**Mus musculus Mthfr (Methylenetetrahydrofolate reductase (NADPH))**

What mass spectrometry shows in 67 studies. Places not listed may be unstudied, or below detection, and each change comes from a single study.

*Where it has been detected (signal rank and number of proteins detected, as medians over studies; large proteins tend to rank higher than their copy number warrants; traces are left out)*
• testis	no. 3200 of 7200 (5 studies, 2700 to 5500)
• peritoneal macrophages	no. 3100 of 6800 (1 study)
• sciatic nerve	no. 3200 of 6800 (2 studies, 3200 to 3300)
• cultured microglia	no. 3300 of 7000 (1 study)
• preosteoclasts	no. 2900 of 5600 (1 study)
• spinal cord macrophages	no. 3700 of 8400 (1 study)
• podocytes	no. 3600 of 7400 (1 study)
• round spermatids	no. 3300 of 6100 (2 studies, 3300 to 3400)
• skin fibroblasts	no. 3200 of 5400 (1 study)
• bone marrow-derived macrophages	no. 3500 of 6300 (5 studies, 2600 to 3900)
• embryo head	no. 4000 of 7400 (1 study)
• adipose tissue	no. 3800 of 6500 (1 study)
• lung	no. 4600 of 9100 (3 studies, 4100 to 5600)
• pancreas	no. 4200 of 7400 (2 studies, 3700 to 4600)
• striatum	no. 4200 of 7000 (2 studies, 2900 to 5500)
• visceral adipose tissue	no. 4000 of 6400 (2 studies, 2700 to 5300)
• embryonic fibroblasts	no. 4300 of 6600 (4 studies, 2100 to 4700)
• subcutaneous adipose tissue	no. 5000 of 8700 (1 study)
• mini-oocytes	no. 4100 of 6000 (1 study)
• microglia	no. 4200 of 6200 (5 studies, 1400 to 5500)
• NSC-34 cells	no. 4300 of 6300 (1 study)
• MIN6 cells	no. 5100 of 8300 (1 study)
• glomeruli	no. 5600 of 9700 (1 study)
• CD8+ T cells	no. 5200 of 7700 (1 study)
• posterior presomitic mesoderm	no. 5300 of 7800 (1 study)
• somites	no. 5500 of 7800 (1 study)
• colon	no. 6000 of 8800 (1 study)
• liver	no. 6200 of 8900 (3 studies, 4900 to 7200)
• kidney	no. 6900 of 11000 (1 study)

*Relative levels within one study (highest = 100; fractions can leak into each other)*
• cultured microglia 100, BV-2 cells 10, microglia 3
• sciatic nerve 100, dorsal root ganglion 13, paw skin 6, dorsal spinal cord 4
• fractions of neural stem cells: cytosol 100, whole 64, nucleus 44

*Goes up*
• activated vs naive [primary B cells from mouse lymph nodes]: 2.6-fold (n=3)
• TLR9 ligand added vs none, in wild-type B cells stimulated with anti-IgM and anti-CD40 [splenic CD23+ B cells from mice, purified and stimulated in vitro]: 1.4-fold (n=4)
• GATA-2 -77 enhancer mutant vs wild type [FACS-sorted blood progenitor cells from mice]: 1.8-fold (n=3)
• Compound 27 Elovl1 inhibitor (5 days) vs vehicle [cytoplasmic fraction of bone marrow cells from INR leukemic mice co-cultured with bone marrow endothelial cells]: 1.6-fold (n=3)
• LPS (10 ng/ml, 24 h) vs untreated [bone marrow-derived macrophages differentiated in vitro with M-CSF from C57BL/6J mice]: 2.2-fold (n=4)
• 48 h of epiblast-like cell induction vs untreated [mouse embryonic stem cells (E14TG2a) differentiated towards epiblast-like cells]: 1.6-fold (n=4)
• Ctu1 knockout vs control, both with 50 nM rapamycin [mouse EPP2 pancreatic cancer cells with doxycycline-induced Cas9]: 1.6-fold (n=5)
• LPS (24 h) vs untreated, in wild type cells [immortalized adult-derived mouse microglial (IMG) cells]: 1.9-fold (n=3)
• Pam3CSK4 priming then transfected Kdo2-lipid A vs untreated [immortalized bone-marrow-derived macrophages from mice]: 1.7-fold (n=3)
• Pam3CSK4 priming then transfected lipid IVa vs untreated [immortalized bone-marrow-derived macrophages from mice]: 1.7-fold (n=3)
• Coasy ASO vs control ASO, both on CDAHFD [liver of mice]: 1.5-fold (n=6)
• hepatocyte-specific Atg7 knockout vs control [cytoplasmic fraction of livers from 3-month-old C57BL/6 mice]: 4.3-fold
• high-fat diet vs normal chow diet [liver of mice]: 2.5-fold (n=8)
• 32 °C vs 37 °C, both in 350 mOsm/l medium [quiescent primary lung fibroblasts from mice, grown to confluence in culture]: 1.3-fold (n=2)
• poly(I:C) (10 µg/ml, 24 h) vs untrained [macrophages differentiated in culture from mouse Hoxb8 progenitors with M-CSF]: 2.6-fold (n=4)
• CpG vs mock [MutuDC dendritic cell line from mouse]: 2.3-fold (n=3)
• beta-cell Vps41 knockout vs floxed control [pancreatic islets of female mice]: 1.7-fold (n=3)
• Maea conditional knockout (Vav1-Cre) vs wild type [sorted blood reticulocytes of mice]: 1.6-fold (n=2)
• high-fat diet in low responders vs control diet [subcutaneous white adipose tissue of adult male C57BL/6 mice]: 2-fold (n=5)

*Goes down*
• Myc knockout vs control [splenic follicular B cells from mice, sorted and activated in culture with anti-IgM and IL-4 for 24 h]: 1.8-fold (n=3)
• Lrrc58 siRNA B vs scramble siRNA [primary hepatocytes isolated from mouse liver, cultured]: 1.4-fold (n=5)
• 4 weeks vs 1 week of age [kidney of C57BL/6J mice]: 2.1-fold (n=10)

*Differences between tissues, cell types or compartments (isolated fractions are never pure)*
• nucleus vs cytosol [mouse neural stem cells]: 2.3-fold lower (n=4)